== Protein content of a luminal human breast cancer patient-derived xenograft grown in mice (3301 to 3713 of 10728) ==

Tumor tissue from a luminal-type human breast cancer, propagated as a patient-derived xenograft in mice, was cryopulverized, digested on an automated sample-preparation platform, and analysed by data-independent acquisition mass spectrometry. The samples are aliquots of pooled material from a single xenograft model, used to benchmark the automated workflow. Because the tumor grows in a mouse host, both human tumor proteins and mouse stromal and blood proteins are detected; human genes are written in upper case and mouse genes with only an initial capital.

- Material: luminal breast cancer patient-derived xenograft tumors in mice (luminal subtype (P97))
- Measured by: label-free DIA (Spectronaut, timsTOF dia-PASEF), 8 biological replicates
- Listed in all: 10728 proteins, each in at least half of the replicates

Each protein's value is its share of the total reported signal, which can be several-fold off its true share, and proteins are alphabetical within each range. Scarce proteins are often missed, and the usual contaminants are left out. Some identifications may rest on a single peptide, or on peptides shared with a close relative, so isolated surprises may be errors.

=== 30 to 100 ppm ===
Gene	Protein name	Organism
AAK1	AP2-associated protein kinase 1	Homo sapiens
ACTR10	Actin-related protein 10	Homo sapiens
ALG13	UDP-N-acetylglucosamine transferase subunit ALG13	Homo sapiens
ALG2	Alpha-1,3/1,6-mannosyltransferase ALG2	Homo sapiens
Anpep	Aminopeptidase N	Mus musculus
ARHGEF1	Rho guanine nucleotide exchange factor 1	Homo sapiens
Atp5mg	ATP synthase F(0) complex subunit g, mitochondrial	Mus musculus
ATP6AP1	V-type proton ATPase subunit S1	Homo sapiens
BAG5	BAG family molecular chaperone regulator 5	Homo sapiens
CD47	Leukocyte surface antigen CD47	Homo sapiens
CDK13	Cyclin-dependent kinase 13	Homo sapiens
Cert1	Ceramide transfer protein	Mus musculus
CFAP20	Cilia- and flagella-associated protein 20	Homo sapiens
CLASP1	CLIP-associating protein 1	Homo sapiens
COG3	Conserved oligomeric Golgi complex subunit 3	Homo sapiens
Cope	Coatomer subunit epsilon	Mus musculus
CSNK1E	Casein kinase I isoform epsilon	Homo sapiens
Dbnl	Drebrin-like protein	Mus musculus
DDX24	ATP-dependent RNA helicase DDX24	Homo sapiens
DUSP3	Dual specificity protein phosphatase 3	Homo sapiens
Dynlrb1	Dynein light chain roadblock-type 1	Mus musculus
Ech1	Delta(3,5)-Delta(2,4)-dienoyl-CoA isomerase, mitochondrial	Mus musculus
EIF4E2	Eukaryotic translation initiation factor 4E type 2	Homo sapiens
F12	Coagulation factor XII	Mus musculus
FAF1	FAS-associated factor 1	Homo sapiens
Fkbp10	Peptidyl-prolyl cis-trans isomerase FKBP10	Mus musculus
FKBP8	Peptidyl-prolyl cis-trans isomerase FKBP8	Homo sapiens
FLYWCH2	FLYWCH family member 2	Homo sapiens
FNBP4	Formin-binding protein 4	Homo sapiens
FNTB	Protein farnesyltransferase subunit beta	Homo sapiens
FUCA1	Tissue alpha-L-fucosidase	Homo sapiens
FYCO1	FYVE and coiled-coil domain-containing protein 1	Homo sapiens
GABPA	GA-binding protein alpha chain	Homo sapiens
GALK1	Galactokinase	Homo sapiens
Gng12	Guanine nucleotide-binding protein G(I)/G(S)/G(O) subunit gamma-12	Mus musculus
GPD1L	Glycerol-3-phosphate dehydrogenase 1-like protein	Homo sapiens
GPKOW	G-patch domain and KOW motifs-containing protein	Homo sapiens
Grk2	Beta-adrenergic receptor kinase 1	Mus musculus
HDDC3	Guanosine-3',5'-bis(diphosphate) 3'-pyrophosphohydrolase MESH1	Homo sapiens
HEATR3	HEAT repeat-containing protein 3	Homo sapiens
HTT	Huntingtin	Homo sapiens
Kif3b	Kinesin-like protein KIF3B	Mus musculus
KLC4	Kinesin light chain 4	Homo sapiens
KRI1	Protein KRI1 homolog	Homo sapiens
LAGE3	EKC/KEOPS complex subunit LAGE3	Homo sapiens
LEO1	RNA polymerase-associated protein LEO1	Homo sapiens
LIG1	DNA ligase 1	Homo sapiens
METTL13	eEF1A lysine and N-terminal methyltransferase	Homo sapiens
MGST1	Microsomal glutathione S-transferase 1	Homo sapiens
MRTFB	Myocardin-related transcription factor B	Homo sapiens
Naxe	NAD(P)H-hydrate epimerase	Mus musculus
NCK1	SH2/SH3 adapter protein NCK1	Homo sapiens
NDUFB1	NADH dehydrogenase [ubiquinone] 1 beta subcomplex subunit 1	Homo sapiens
Nes	Nestin	Mus musculus
NOL11	Nucleolar protein 11	Homo sapiens
NOL6	Nucleolar protein 6	Homo sapiens
Nolc1	Nucleolar and coiled-body phosphoprotein 1	Mus musculus
NOP16	Nucleolar protein 16	Homo sapiens
NUDCD3	NudC domain-containing protein 3	Homo sapiens
NUDT2	Bis(5'-nucleosyl)-tetraphosphatase [asymmetrical]	Homo sapiens
Ocrl	Inositol polyphosphate 5-phosphatase OCRL	Mus musculus
Pacs1	Phosphofurin acidic cluster sorting protein 1	Mus musculus
PAPOLA	Poly(A) polymerase alpha	Homo sapiens
PARD6B	Partitioning defective 6 homolog beta	Homo sapiens
Pgam2	Phosphoglycerate mutase 2	Mus musculus
PHYH	Phytanoyl-CoA dioxygenase, peroxisomal	Homo sapiens
POGZ	Pogo transposable element with ZNF domain	Homo sapiens
Ppp1r7	Protein phosphatase 1 regulatory subunit 7	Mus musculus
Prep	Prolyl endopeptidase	Mus musculus
PRSS23	Serine protease 23	Homo sapiens
PTK7	Inactive tyrosine-protein kinase 7	Homo sapiens
PXMP4	Peroxisomal membrane protein 4	Homo sapiens
Rab21	Ras-related protein Rab-21	Mus musculus
RAB27B	Ras-related protein Rab-27B	Homo sapiens
RBKS	Ribokinase	Homo sapiens
Rbp4	Retinol-binding protein 4	Mus musculus
RER1	Protein RER1	Homo sapiens
Rpf2	Ribosome production factor 2 homolog	Mus musculus
Rpl13	Large ribosomal subunit protein eL13	Mus musculus
Sars1	Serine--tRNA ligase, cytoplasmic	Mus musculus
SART3	Spliceosome associated factor 3, U4/U6 recycling protein	Homo sapiens
SCO1	Protein SCO1 homolog, mitochondrial	Homo sapiens
Scp2	Sterol carrier protein 2	Mus musculus
SIPA1	Signal-induced proliferation-associated protein 1	Homo sapiens
St13	Hsc70-interacting protein	Mus musculus
Stoml2	Stomatin-like protein 2, mitochondrial	Mus musculus
TACSTD2	Tumor-associated calcium signal transducer 2	Homo sapiens
TFCP2	Alpha-globin transcription factor CP2	Homo sapiens
TGFBI	Transforming growth factor-beta-induced protein ig-h3	Homo sapiens
Thada	tRNA (32-2'-O)-methyltransferase regulator THADA	Mus musculus
TLE1	Transducin-like enhancer protein 1	Homo sapiens
TMEM109	Voltage-gated monoatomic cation channel TMEM109	Homo sapiens
TMEM63A	Mechanosensitive cation channel TMEM63A	Homo sapiens
TMTC3	Protein O-mannosyl-transferase TMTC3	Homo sapiens
TNPO3	Transportin-3	Homo sapiens
Tomm20	Mitochondrial import receptor subunit TOM20 homolog	Mus musculus
TRIP6	Thyroid receptor-interacting protein 6	Homo sapiens
Trmt112	Multifunctional methyltransferase subunit TRM112-like protein	Mus musculus
UBAC1	Ubiquitin-associated domain-containing protein 1	Homo sapiens
UHRF1	E3 ubiquitin-protein ligase UHRF1	Homo sapiens
UPF2	Regulator of nonsense transcripts 2	Homo sapiens
UQCC3	Ubiquinol-cytochrome-c reductase complex assembly factor 3	Homo sapiens
VPS16	Vacuolar protein sorting-associated protein 16 homolog	Homo sapiens
WDR33	pre-mRNA 3' end processing protein WDR33	Homo sapiens
YME1L1	ATP-dependent zinc metalloprotease YME1L1	Homo sapiens

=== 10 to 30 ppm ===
Symbol	Name	Organism
AAAS	Aladin	Homo sapiens
AAGAB	Alpha- and gamma-adaptin-binding protein p34	Homo sapiens
ABCB7	Iron-sulfur clusters transporter ABCB7, mitochondrial	Homo sapiens
ACAA2	3-ketoacyl-CoA thiolase, mitochondrial	Homo sapiens
Acadl	Long-chain specific acyl-CoA dehydrogenase, mitochondrial	Mus musculus
ACOT4	Peroxisomal succinyl-coenzyme A thioesterase	Homo sapiens
Ada	Adenosine deaminase	Mus musculus
AMPD2	AMP deaminase 2	Homo sapiens
ANKMY2	Ankyrin repeat and MYND domain-containing protein 2	Homo sapiens
ANKZF1	tRNA endonuclease ANKZF1	Homo sapiens
Anln	Anillin	Mus musculus
Anxa7	Annexin A7	Mus musculus
Anxa8	Annexin A8	Mus musculus
APIP	Methylthioribulose-1-phosphate dehydratase	Homo sapiens
Apoc3	Apolipoprotein C-III	Mus musculus
ARFGAP3	ADP-ribosylation factor GTPase-activating protein 3	Homo sapiens
ARHGEF16	Rho guanine nucleotide exchange factor 16	Homo sapiens
ARHGEF7	Rho guanine nucleotide exchange factor 7	Homo sapiens
Arl3	ADP-ribosylation factor-like protein 3	Mus musculus
ARVCF	Splicing regulator ARVCF	Homo sapiens
ASCC3	Activating signal cointegrator 1 complex subunit 3	Homo sapiens
ASMTL	Probable bifunctional dTTP/UTP pyrophosphatase/methyltransferase protein	Homo sapiens
ATAD2	ATPase family AAA domain-containing protein 2	Homo sapiens
ATG5	Autophagy protein 5	Homo sapiens
ATG7	Ubiquitin-like modifier-activating enzyme ATG7	Homo sapiens
Atp5f1c	ATP synthase F(1) complex subunit gamma, mitochondrial	Mus musculus
AVL9	Late secretory pathway protein AVL9 homolog	Homo sapiens
BCL7C	B-cell CLL/lymphoma 7 protein family member C	Homo sapiens
BIN1	Myc box-dependent-interacting protein 1	Homo sapiens
BMS1	Ribosome biogenesis protein BMS1 homolog	Homo sapiens
BRD3	Bromodomain-containing protein 3	Homo sapiens
Brd8	Bromodomain-containing protein 8	Mus musculus
C17orf75	Protein Njmu-R1	Homo sapiens
C1orf198	Uncharacterized protein C1orf198	Homo sapiens
CAPN7	Calpain-7	Homo sapiens
CBL	E3 ubiquitin-protein ligase CBL	Homo sapiens
Cbr3	Carbonyl reductase [NADPH] 3	Mus musculus
CBS	Cystathionine beta-synthase	Homo sapiens
CCDC51	Mitochondrial potassium channel	Homo sapiens
CCDC88C	Protein Daple	Homo sapiens
CCNB1	G2/mitotic-specific cyclin-B1	Homo sapiens
CCZ1B/CCZ1	Vacuolar fusion protein CCZ1 homolog B	Homo sapiens
Cdc37	Hsp90 co-chaperone Cdc37	Mus musculus
CDC40	Pre-mRNA-processing factor 17	Homo sapiens
CDC42BPG	Serine/threonine-protein kinase MRCK gamma	Homo sapiens
CEP43	Centrosomal protein 43	Homo sapiens
CGN	Cingulin	Homo sapiens
CHAMP1	Chromosome alignment-maintaining phosphoprotein 1	Homo sapiens
CHD7	Chromodomain-helicase-DNA-binding protein 7	Homo sapiens
CHLSN	Protein cholesin	Homo sapiens
CHPF	Chondroitin sulfate synthase 2	Homo sapiens
Clca1	Calcium-activated chloride channel regulator 1	Mus musculus
CMC1	COX assembly mitochondrial protein homolog	Homo sapiens
CNN1	Calponin-1	Homo sapiens
COG6	Conserved oligomeric Golgi complex subunit 6	Homo sapiens
COL18A1	Collagen alpha-1(XVIII) chain	Homo sapiens
Commd10	COMM domain-containing protein 10	Mus musculus
Commd5	COMM domain-containing protein 5	Mus musculus
COQ7	NADPH-dependent 3-demethoxyubiquinone 3-hydroxylase, mitochondrial	Homo sapiens
Coro1b	Coronin-1B	Mus musculus
CPD	Carboxypeptidase D	Homo sapiens
CPSF2	Cleavage and polyadenylation specificity factor subunit 2	Homo sapiens
Crabp1	Cellular retinoic acid-binding protein 1	Mus musculus
Creld2	Protein disulfide isomerase Creld2	Mus musculus
CRTC1	CREB-regulated transcription coactivator 1	Homo sapiens
CRYZL1	Quinone oxidoreductase-like protein 1	Homo sapiens
CSDE1	Cold shock domain-containing protein E1	Homo sapiens
CSNK2A2	Casein kinase II subunit alpha'	Homo sapiens
CTSH	Pro-cathepsin H	Homo sapiens
CUL4A	Cullin-4A	Homo sapiens
CWF19L1	CWF19-like protein 1	Homo sapiens
CYP20A1	Cytochrome P450 20A1	Homo sapiens
CZIB	CXXC motif containing zinc binding protein	Homo sapiens
DAG1	Dystroglycan 1	Homo sapiens
DAGLB	Diacylglycerol lipase-beta	Homo sapiens
DCAF13	DDB1- and CUL4-associated factor 13	Homo sapiens
Ddah1	N(G),N(G)-dimethylarginine dimethylaminohydrolase 1	Mus musculus
DDX41	Probable ATP-dependent RNA helicase DDX41	Homo sapiens
DDX52	Probable ATP-dependent RNA helicase DDX52	Homo sapiens
DENND10	DENN domain-containing protein 10	Homo sapiens
DGLUCY	D-glutamate cyclase, mitochondrial	Homo sapiens
DNAJB2	DnaJ homolog subfamily B member 2	Homo sapiens
DNAJB6	DnaJ homolog subfamily B member 6	Homo sapiens
DNAJC17	DnaJ homolog subfamily C member 17	Homo sapiens
DNTTIP2	Deoxynucleotidyltransferase terminal-interacting protein 2	Homo sapiens
DPH2	2-(3-amino-3-carboxypropyl)histidine synthase subunit 2	Homo sapiens
Dpp7	Dipeptidyl peptidase 2	Mus musculus
Dync2i1	Cytoplasmic dynein 2 intermediate chain 1	Mus musculus
Eif3a	Eukaryotic translation initiation factor 3 subunit A	Mus musculus
ELAPOR1	Endosome/lysosome-associated apoptosis and autophagy regulator 1	Homo sapiens
ELP1	Elongator complex protein 1	Homo sapiens
Emc1	ER membrane protein complex subunit 1	Mus musculus
ESF1	ESF1 homolog	Homo sapiens
EXOC8	Exocyst complex component 8	Homo sapiens
FADS2	Acyl-CoA 6-desaturase	Homo sapiens
Fbxo16	F-box only protein 16	Mus musculus
FCHO2	F-BAR domain only protein 2	Homo sapiens
FDX1	Adrenodoxin, mitochondrial	Homo sapiens
FHIP2A	FHF complex subunit HOOK interacting protein 2A	Homo sapiens
FHOD1	FH1/FH2 domain-containing protein 1	Homo sapiens
Fkbp7	Peptidyl-prolyl cis-trans isomerase FKBP7	Mus musculus
Fkbp9	Peptidyl-prolyl cis-trans isomerase FKBP9	Mus musculus
Fmod	Fibromodulin	Mus musculus
Gaa	Lysosomal alpha-glucosidase	Mus musculus
GARIN1A	Golgi-associated RAB2 interactor protein 1A	Homo sapiens
GATC	Glutamyl-tRNA(Gln) amidotransferase subunit C, mitochondrial	Homo sapiens
GATD1	Glutamine amidotransferase-like class 1 domain-containing protein 1	Homo sapiens
GDPGP1	GDP-D-glucose phosphorylase 1	Homo sapiens
GGA2	ADP-ribosylation factor-binding protein GGA2	Homo sapiens
Gimap4	GTPase IMAP family member 4	Mus musculus
GIT1	ARF GTPase-activating protein GIT1	Homo sapiens
GLCCI1	Glucocorticoid-induced transcript 1 protein	Homo sapiens
Glo1	Lactoylglutathione lyase	Mus musculus
GNA13	Guanine nucleotide-binding protein subunit alpha-13	Homo sapiens
GNL2	Nucleolar GTP-binding protein 2	Homo sapiens
GOLGA4	Golgin subfamily A member 4	Homo sapiens
Golga4	Golgin subfamily A member 4	Mus musculus
GPAA1	GPI-anchor transamidase component GPAA1	Homo sapiens
GPHN	Gephyrin	Homo sapiens
GRB10	Growth factor receptor-bound protein 10	Homo sapiens
GSTCD	Glutathione S-transferase C-terminal domain-containing protein	Homo sapiens
H6pd	GDH/6PGL endoplasmic bifunctional protein	Mus musculus
HACL1	2-hydroxyacyl-CoA lyase 1	Homo sapiens
Hax1	HCLS1-associated protein X-1	Mus musculus
HCCS	Holocytochrome c-type synthase	Homo sapiens
HEMK2	Methyltransferase HEMK2	Homo sapiens
Hibadh	3-hydroxyisobutyrate dehydrogenase, mitochondrial	Mus musculus
Hk1	Hexokinase-1	Mus musculus
HLTF	Helicase-like transcription factor	Homo sapiens
Hnrnpul2	Heterogeneous nuclear ribonucleoprotein U-like protein 2	Mus musculus
HSP90B2P	Putative endoplasmin-like protein	Homo sapiens
Idh2	Isocitrate dehydrogenase [NADP], mitochondrial	Mus musculus
IDUA	Alpha-L-iduronidase	Homo sapiens
IFITM3	Interferon-induced transmembrane protein 3	Homo sapiens
Ilvbl	2-hydroxyacyl-CoA lyase 2	Mus musculus
IMPACT	Protein IMPACT	Homo sapiens
INTS13	Integrator complex subunit 13	Homo sapiens
IPO13	Importin-13	Homo sapiens
Iqgap2	Ras GTPase-activating-like protein IQGAP2	Mus musculus
IRF3	Interferon regulatory factor 3	Homo sapiens
ISCA2	Iron-sulfur cluster assembly 2 homolog, mitochondrial	Homo sapiens
Itgav	Integrin alpha-V	Mus musculus
ITGB5	Integrin beta-5	Homo sapiens
KIF23	Kinesin-like protein KIF23	Homo sapiens
Lasp1	LIM and SH3 domain protein 1	Mus musculus
LNPK	Endoplasmic reticulum junction formation protein lunapark	Homo sapiens
Loxl1	Lysyl oxidase homolog 1	Mus musculus
LOXL1	Lysyl oxidase homolog 1	Homo sapiens
Lrp1	Prolow-density lipoprotein receptor-related protein 1	Mus musculus
LRPAP1	Alpha-2-macroglobulin receptor-associated protein	Homo sapiens
LSM14A	Protein LSM14 homolog A	Homo sapiens
LSR	Lipolysis-stimulated lipoprotein receptor	Homo sapiens
MAK16	Protein MAK16 homolog	Homo sapiens
Map1s	Microtubule-associated protein 1S	Mus musculus
MAP2K2	Dual specificity mitogen-activated protein kinase kinase 2	Homo sapiens
MAP2K4	Dual specificity mitogen-activated protein kinase kinase 4	Homo sapiens
MAP4K4	Mitogen-activated protein kinase kinase kinase kinase 4	Homo sapiens
Mapk9	Mitogen-activated protein kinase 9	Mus musculus
MED15	Mediator of RNA polymerase II transcription subunit 15	Homo sapiens
MED24	Mediator of RNA polymerase II transcription subunit 24	Homo sapiens
MFN1	Mitofusin-1	Homo sapiens
MFSD3	Major facilitator superfamily domain-containing protein 3	Homo sapiens
MMS19	MMS19 nucleotide excision repair protein homolog	Homo sapiens
MOCS3	Adenylyltransferase and sulfurtransferase MOCS3	Homo sapiens
Mrc1	Macrophage mannose receptor 1	Mus musculus
MRPL28	Large ribosomal subunit protein bL28m	Homo sapiens
MRPL38	Large ribosomal subunit protein mL38	Homo sapiens
MTA3	Metastasis-associated protein MTA3	Homo sapiens
Mthfd1	C-1-tetrahydrofolate synthase, cytoplasmic	Mus musculus
MTMR12	Myotubularin-related protein 12	Homo sapiens
MVD	Diphosphomevalonate decarboxylase	Homo sapiens
Myh7	Myosin-7	Mus musculus
Nans	N-acetylneuraminate-9-phosphate synthase	Mus musculus
NARS2	Asparaginyl-tRNA synthetase	Homo sapiens
NAXD	ATP-dependent (S)-NAD(P)H-hydrate dehydratase	Homo sapiens
NCBP3	Nuclear cap-binding protein subunit 3	Homo sapiens
Ncf2	Neutrophil cytosol factor 2	Mus musculus
NDUFS6	NADH dehydrogenase [ubiquinone] iron-sulfur protein 6, mitochondrial	Homo sapiens
NENF	Neudesin	Homo sapiens
Nme2	Nucleoside diphosphate kinase B	Mus musculus
Nmt1	Glycylpeptide N-tetradecanoyltransferase 1	Mus musculus
NOB1	RNA-binding protein NOB1	Homo sapiens
NOC4L	Nucleolar complex protein 4 homolog	Homo sapiens
Npepl1	Probable aminopeptidase NPEPL1	Mus musculus
NPTN	Neuroplastin	Homo sapiens
NR2C2AP	Nuclear receptor 2C2-associated protein	Homo sapiens
NT5C2	Cytosolic purine 5'-nucleotidase	Homo sapiens
NUDT16L1	Tudor-interacting repair regulator protein	Homo sapiens
Nup62	Nuclear pore glycoprotein p62	Mus musculus
OSBPL9	Oxysterol-binding protein-related protein 9	Homo sapiens
PACSIN1	Protein kinase C and casein kinase substrate in neurons protein 1	Homo sapiens
PAK4	Serine/threonine-protein kinase PAK 4	Homo sapiens
Palld	Palladin	Mus musculus
PAM16	Mitochondrial import inner membrane translocase subunit TIM16	Homo sapiens
PARP12	Protein mono-ADP-ribosyltransferase PARP12	Homo sapiens
PARP9	Protein mono-ADP-ribosyltransferase PARP9	Homo sapiens
PARVB	Beta-parvin	Homo sapiens
PATZ1	POZ-, AT hook-, and zinc finger-containing protein 1	Homo sapiens
PAXBP1	PAX3- and PAX7-binding protein 1	Homo sapiens
PBK	Lymphokine-activated killer T-cell-originated protein kinase	Homo sapiens
PBLD	Phenazine biosynthesis-like domain-containing protein	Homo sapiens
PCBD2	Pterin-4-alpha-carbinolamine dehydratase 2	Homo sapiens
Pcyox1	Prenylcysteine oxidase 1	Mus musculus
PDK1	[Pyruvate dehydrogenase (acetyl-transferring)] kinase isozyme 1, mitochondrial	Homo sapiens
PEX6	Peroxisomal ATPase PEX6	Homo sapiens
PGR	Progesterone receptor	Homo sapiens
PHIP	PH-interacting protein	Homo sapiens
PIGK	GPI-anchor transamidase	Homo sapiens
PIK3R2	Phosphatidylinositol 3-kinase regulatory subunit beta	Homo sapiens
PLAAT3	Phospholipase A and acyltransferase 3	Homo sapiens
POU2F1	POU domain, class 2, transcription factor 1	Homo sapiens
PPFIBP2	Liprin-beta-2	Homo sapiens
Ppp1r12b	Protein phosphatase 1 regulatory subunit 12B	Mus musculus
PPP4R3B	Serine/threonine-protein phosphatase 4 regulatory subunit 3B	Homo sapiens
PPP6R2	Serine/threonine-protein phosphatase 6 regulatory subunit 2	Homo sapiens
PRCC	Proline-rich protein PRCC	Homo sapiens
Prcp	Lysosomal Pro-X carboxypeptidase	Mus musculus
PRORP	Mitochondrial ribonuclease P catalytic subunit	Homo sapiens
PRPF38B	Pre-mRNA-splicing factor 38B	Homo sapiens
PRPF40B	Pre-mRNA-processing factor 40 homolog B	Homo sapiens
PRRC2B	Protein PRRC2B	Homo sapiens
Psat1	Phosphoserine aminotransferase	Mus musculus
Ptgr3	Prostaglandin reductase-3	Mus musculus
Ptma	Prothymosin alpha	Mus musculus
PWP2	Periodic tryptophan protein 2 homolog	Homo sapiens
QRICH1	Transcriptional regulator QRICH1	Homo sapiens
RAB6C	Ras-related protein Rab-6C	Homo sapiens
RALA	Ras-related protein Ral-A	Homo sapiens
Raly	RNA-binding protein Raly	Mus musculus
RBM19	Probable RNA-binding protein 19	Homo sapiens
RCL1	RNA 3'-terminal phosphate cyclase-like protein	Homo sapiens
Rcn1	Reticulocalbin-1	Mus musculus
RCOR1	REST corepressor 1	Homo sapiens
RCOR3	REST corepressor 3	Homo sapiens
RDH14	Retinol dehydrogenase 14	Homo sapiens
RFC1	Replication factor C subunit 1	Homo sapiens
RFC5	Replication factor C subunit 5	Homo sapiens
RIOX1	Ribosomal oxygenase 1	Homo sapiens
RPA3	Replication protein A 14 kDa subunit	Homo sapiens
RPAP3	RNA polymerase II-associated protein 3	Homo sapiens
RPS6KA2	Ribosomal protein S6 kinase alpha-2	Homo sapiens
RRM2	Ribonucleoside-diphosphate reductase subunit M2	Homo sapiens
RRP15	RRP15-like protein	Homo sapiens
RSF1	Remodeling and spacing factor 1	Homo sapiens
S100a11	Protein S100-A11	Mus musculus
SBNO1	Protein strawberry notch homolog 1	Homo sapiens
SCD	Stearoyl-CoA desaturase	Homo sapiens
Scpep1	Retinoid-inducible serine carboxypeptidase	Mus musculus
Sdhb	Succinate dehydrogenase [ubiquinone] iron-sulfur subunit, mitochondrial	Mus musculus
SDR39U1	Epimerase family protein SDR39U1	Homo sapiens
SETMAR	Histone-lysine N-methyltransferase SETMAR	Homo sapiens
SH3GL1	Endophilin-A2	Homo sapiens
SHC1	SHC-transforming protein 1	Homo sapiens
SLC27A4	Long-chain fatty acid transport protein 4	Homo sapiens
SLC30A1	Proton-coupled zinc antiporter SLC30A1	Homo sapiens
SLC39A7	Zinc transporter SLC39A7	Homo sapiens
Sltm	SAFB-like transcription modulator	Mus musculus
SMARCA2	SWI/SNF-related matrix-associated actin-dependent regulator of chromatin subfamily A member 2	Homo sapiens
SNX27	Sorting nexin-27	Homo sapiens
SOWAHC	Ankyrin repeat domain-containing protein SOWAHC	Homo sapiens
SRA1	Steroid receptor RNA activator 1	Homo sapiens
SRPK1	SRSF protein kinase 1	Homo sapiens
STOM	Stomatin	Homo sapiens
STX12	Syntaxin-12	Homo sapiens
SUGP2	SURP and G-patch domain-containing protein 2	Homo sapiens
SUOX	Sulfite oxidase, mitochondrial	Homo sapiens
SUPT6H	Transcription elongation factor SPT6	Homo sapiens
Synpo	Synaptopodin	Mus musculus
TACO1	Translational activator of cytochrome c oxidase 1	Homo sapiens
TATDN3	Deoxyribonuclease TATDN3	Homo sapiens
TBC1D24	TBC1 domain family member 24	Homo sapiens
TBC1D2B	TBC1 domain family member 2B	Homo sapiens
TBCK	TBC domain-containing protein kinase-like protein	Homo sapiens
TC2N	Tandem C2 domains nuclear protein	Homo sapiens
Tes	Testin	Mus musculus
TFB2M	Dimethyladenosine transferase 2, mitochondrial	Homo sapiens
TM9SF4	Transmembrane 9 superfamily member 4	Homo sapiens
TMEM43	Transmembrane protein 43	Homo sapiens
TOR1A	Torsin-1A	Homo sapiens
TRAPPC10	Trafficking protein particle complex subunit 10	Homo sapiens
TRAPPC9	Trafficking protein particle complex subunit 9	Homo sapiens
TRIM65	E3 ubiquitin-protein ligase TRIM65	Homo sapiens
TRMT2A	tRNA (uracil-5-)-methyltransferase homolog A	Homo sapiens
TXNRD3	Thioredoxin reductase 3	Homo sapiens
Uap1l1	UDP-N-acetylhexosamine pyrophosphorylase-like protein 1	Mus musculus
UBE2O	(E3-independent) E2 ubiquitin-conjugating enzyme	Homo sapiens
UBE3A	Ubiquitin-protein ligase E3A	Homo sapiens
UBXN1	UBX domain-containing protein 1	Homo sapiens
Usp14	Ubiquitin carboxyl-terminal hydrolase 14	Mus musculus
USP16	Ubiquitin carboxyl-terminal hydrolase 16	Homo sapiens
Usp5	Ubiquitin carboxyl-terminal hydrolase 5	Mus musculus
Usp8	Ubiquitin carboxyl-terminal hydrolase 8	Mus musculus
UTRN	Utrophin	Homo sapiens
VAMP3	Vesicle-associated membrane protein 3	Homo sapiens
VIPAS39	Spermatogenesis-defective protein 39 homolog	Homo sapiens
VPS36	Vacuolar protein-sorting-associated protein 36	Homo sapiens
Vps4a	Vacuolar protein sorting-associated protein 4A	Mus musculus
VTI1A	Vesicle transport through interaction with t-SNAREs homolog 1A	Homo sapiens
WARS2	Tryptophan--tRNA ligase, mitochondrial	Homo sapiens
WDFY1	WD repeat and FYVE domain-containing protein 1	Homo sapiens
YIPF6	Protein YIPF6	Homo sapiens
YTHDC1	YTH domain-containing protein 1	Homo sapiens
ZC3H4	Zinc finger CCCH domain-containing protein 4	Homo sapiens
ZMPSTE24	CAAX prenyl protease 1 homolog	Homo sapiens
ZMYND8	MYND-type zinc finger-containing chromatin reader ZMYND8	Homo sapiens
ZNF148	Zinc finger protein 148	Homo sapiens
ZNF598	E3 ubiquitin-protein ligase ZNF598	Homo sapiens
ZNF622	Cytoplasmic 60S subunit biogenesis factor ZNF622	Homo sapiens